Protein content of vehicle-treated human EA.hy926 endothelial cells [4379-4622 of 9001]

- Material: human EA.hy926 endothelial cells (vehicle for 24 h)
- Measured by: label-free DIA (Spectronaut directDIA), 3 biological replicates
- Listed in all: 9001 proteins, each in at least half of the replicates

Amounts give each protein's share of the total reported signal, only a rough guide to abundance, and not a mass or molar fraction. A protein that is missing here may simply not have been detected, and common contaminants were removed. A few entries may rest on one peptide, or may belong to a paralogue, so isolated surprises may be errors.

TRAPPC4: 22 ppm; ACSF3: 22 ppm; GMEB2: 22 ppm; DDHD2: 22 ppm; OAS1: 22 ppm; INPP1: 22 ppm; CCDC9: 22 ppm; B3KUE6 (cDNA FLJ39696 fis, clone SMINT2011033, highly similar to Sorting and assembly machinery component 50 homolog): 22 ppm; FAM111A: 22 ppm; AVEN: 22 ppm; NT5DC3: 22 ppm; UNC119B: 22 ppm; HHIP: 22 ppm; ORMDL1: 22 ppm; GMDS: 22 ppm; METTL9: 22 ppm; PRNP: 22 ppm; HDAC2: 22 ppm; TBC1D22A: 22 ppm; C1orf52: 22 ppm; CCNY: 22 ppm; PRCC: 22 ppm; CC2D1B: 22 ppm.
TMEM106B: 22 ppm; SASH1: 22 ppm; SLC37A2: 22 ppm; Q8WWH6 (Tumor antigen MAGE-N): 22 ppm; CCBE1: 22 ppm; IFT25: 22 ppm; NDUFB7: 22 ppm; CLIP2: 22 ppm; VPS50: 22 ppm; ORC1: 22 ppm; CD46: 22 ppm; ZNF830: 22 ppm; MECR: 22 ppm; NEIL2: 22 ppm; DDX60: 22 ppm; MNAT1: 22 ppm; ZC3HC1: 22 ppm; MED30: 22 ppm; TOLLIP: 22 ppm; C5orf22: 22 ppm; POT1: 22 ppm; ROR1: 22 ppm; CDC40: 22 ppm.
RNF14: 22 ppm; OPA1: 22 ppm; SLC35G2: 21 ppm; DOCK9: 21 ppm; SPG11: 21 ppm; MED29: 21 ppm; ACTR1A: 21 ppm; HMMR: 21 ppm; NARS2: 21 ppm; SP1: 21 ppm; TLCD1: 21 ppm; MAGEA3: 21 ppm; RBM15B: 21 ppm; CDK19: 21 ppm; IRAK4: 21 ppm; BACE2: 21 ppm; SLC30A1: 21 ppm; TIA1: 21 ppm; PIP4K2A: 21 ppm; UFC1: 21 ppm; COL5A1: 21 ppm; VEZT: 21 ppm; GLIPR2: 21 ppm.
RPE: 21 ppm; CALCOCO1: 21 ppm; VPS41: 21 ppm; ZNF768: 21 ppm; NFKBIB: 21 ppm; MMAB: 21 ppm; IDUA: 21 ppm; ALDH1L2: 21 ppm; CEBPB: 21 ppm; MCUB: 21 ppm; RDH14: 21 ppm; MID1: 21 ppm; SYT10: 21 ppm; SESTD1: 21 ppm; CHCHD7: 21 ppm; PTPN14: 21 ppm; MMS22L: 21 ppm; PHACTR2: 21 ppm; GXYLT1: 21 ppm; UPRT: 21 ppm; ATR: 21 ppm; STX16: 21 ppm; KIRREL1: 21 ppm.
ORMDL3: 21 ppm; TTK: 21 ppm; FLYWCH2: 21 ppm; COX5A: 21 ppm; OGFOD1: 21 ppm; BCAR3: 21 ppm; B2R4V2 (Large ribosomal subunit protein eL42): 21 ppm; RPP25: 21 ppm; MEA1: 21 ppm; FOXRED2: 21 ppm; GPN3: 21 ppm; RING1: 21 ppm; FRMD8: 21 ppm; GMFB: 21 ppm; ANKMY2: 21 ppm; PRR14: 21 ppm; CTDNEP1: 21 ppm; DCPS: 21 ppm; COG2: 21 ppm; NDUFA2: 21 ppm; TMEM38B: 21 ppm, detected in 2 of 3; BBS2: 21 ppm; PAK1: 21 ppm.
PMS2: 21 ppm; UQCC5: 21 ppm; ODR4: 21 ppm; HUS1: 21 ppm; JAK1: 21 ppm; FBXO3: 21 ppm; GMNN: 21 ppm; Q71N00 (C75F): 21 ppm; PTGFRN: 21 ppm; MAU2: 21 ppm; TTI1: 21 ppm; PPP4R2: 21 ppm; XPO6: 21 ppm; WDR73: 21 ppm; SLC5A3: 21 ppm; SLC19A1: 21 ppm; NDUFAF2: 21 ppm; PSEN1: 21 ppm; SEPHS1: 21 ppm; LIX1L: 21 ppm; EIF2AK4: 21 ppm; TINAGL1: 21 ppm; TMEM131: 21 ppm.
MAP1A: 21 ppm; FAM241A: 21 ppm; ZCRB1: 21 ppm; IRF2BP1: 21 ppm; HAUS6: 21 ppm; PSME4: 21 ppm; EMSY: 21 ppm; KIF13B: 21 ppm; DNAJC25: 21 ppm; DHX34: 21 ppm; TSPAN4: 21 ppm; OXCT1: 21 ppm; CTDP1: 21 ppm; LYAR: 21 ppm; PPP1R21: 21 ppm; H2AX: 21 ppm; NSL1: 21 ppm; CXXC1: 21 ppm; METTL2B: 21 ppm; FAM177A1: 20 ppm; SMG8: 20 ppm; NOTCH2: 20 ppm; X5CMH5 (ABC-type antigen peptide transporter): 20 ppm.
CRTC1: 20 ppm; ABRAXAS2: 20 ppm; DDAH2: 20 ppm; TNFSF9: 20 ppm; ZZEF1: 20 ppm; DENND10P1/DENND10: 20 ppm; EMC10: 20 ppm; ESS2: 20 ppm; DUSP22: 20 ppm; MOB2: 20 ppm; PCF11: 20 ppm; MRPS21: 20 ppm; CCNT1: 20 ppm; DOCK8: 20 ppm; PPP1R12C: 20 ppm; B4DN17 (Methenyltetrahydrofolate synthase domain-containing protein): 20 ppm; TSR2: 20 ppm; INTS12: 20 ppm; TAF7: 20 ppm; POLE4: 20 ppm; CUX1: 20 ppm; EVI2B: 20 ppm; TMEM19: 20 ppm.
AKAP13: 20 ppm; MIS18BP1: 20 ppm; ANKRD52: 20 ppm; ARID4B: 20 ppm; NSMCE3: 20 ppm; GNE: 20 ppm; CARD19: 20 ppm; PPIP5K2: 20 ppm; TOGARAM1: 20 ppm; ALDH1A3: 20 ppm; APOOL: 20 ppm; NFKB2: 20 ppm; DESI1: 20 ppm; DBT: 20 ppm; NISCH: 20 ppm; FAM210A: 20 ppm; REEP3: 20 ppm; FRA10AC1: 20 ppm; DCAF1: 20 ppm; STX12: 20 ppm; TGFB1I1: 20 ppm; ABHD16A: 20 ppm; ORC3: 20 ppm.
EXTL2: 20 ppm; B4DPV7 (Cysteine--tRNA ligase, cytoplasmic): 20 ppm; ZNHIT6: 20 ppm; RASAL2: 20 ppm; SLU7: 20 ppm; NLRX1: 20 ppm; CXorf38: 20 ppm; ANTXR1: 20 ppm; SLC35A2: 20 ppm; ADGRG1: 20 ppm; ARRB1: 20 ppm; COMMD8: 20 ppm; SETD2: 20 ppm; INPP5F: 20 ppm; ARHGAP4: 20 ppm; MTO1: 20 ppm; BUD13: 20 ppm; TCF3: 20 ppm; H2A/k: 20 ppm; OTUD7B: 20 ppm; CHD2: 20 ppm; CLK1: 20 ppm; POLR3B: 20 ppm.
TEFM: 20 ppm; RINL: 20 ppm; H3C1/H3-4/H3C15: 20 ppm; NCKIPSD: 20 ppm; SMAP2: 20 ppm; NAPRT: 20 ppm; SMAGP: 20 ppm; TNS2: 20 ppm; MICALL1: 20 ppm; ZFC3H1: 20 ppm; ETFDH: 20 ppm; MRM1: 20 ppm; FDX2: 20 ppm; DHX57: 20 ppm.